## C4B63_221g25 (Putative actin interacting protein-like protein), Trypanosoma cruzi [A0A2V2UNW4]

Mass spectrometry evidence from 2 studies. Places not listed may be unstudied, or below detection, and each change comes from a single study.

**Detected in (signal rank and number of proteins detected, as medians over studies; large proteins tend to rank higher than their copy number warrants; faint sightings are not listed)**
* cultured cells | #2300 of 3300 (1 study)

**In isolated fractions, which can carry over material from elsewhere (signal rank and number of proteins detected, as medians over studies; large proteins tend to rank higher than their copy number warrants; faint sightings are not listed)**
* cultured cells, soluble fraction | #440 of 2000 (1 study)

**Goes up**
* Trypanosoma cruzi Sylvio X10 metacyclic trypomastigotes purified from culture vs Trypanosoma cruzi Sylvio X10 epimastigotes from axenic culture; metacyclic trypomastigotes vs epimastigotes: 2.7x (n=4)
* Trypanosoma cruzi Sylvio X10 cell culture-derived trypomastigotes from infected H9-C2 cardiomyocyte cultures vs Trypanosoma cruzi Sylvio X10 epimastigotes from axenic culture; cell-derived trypomastigotes vs epimastigotes: 3.8x (n=4)